Calcium/calmodulin-dependent protein kinase (B7Z2B0), Homo sapiens

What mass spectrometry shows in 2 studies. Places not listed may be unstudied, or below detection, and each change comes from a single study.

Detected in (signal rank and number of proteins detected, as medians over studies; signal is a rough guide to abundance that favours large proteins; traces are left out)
KCNR cells | no. 3000 of 8700 (1 study)
MAST109 cells | no. 3700 of 8700 (1 study)
Mast97 cells | no. 4100 of 8700 (1 study)
SEM cells | no. 4300 of 8100 (1 study)
SH-SY5Y cells | no. 4700 of 8700 (1 study)

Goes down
human SEM B-cell acute lymphoblastic leukemia cells carrying an auxin-inducible degron on CTCF; CTCF degradation by IAA (48 h) vs untreated: 1.4x (n=3)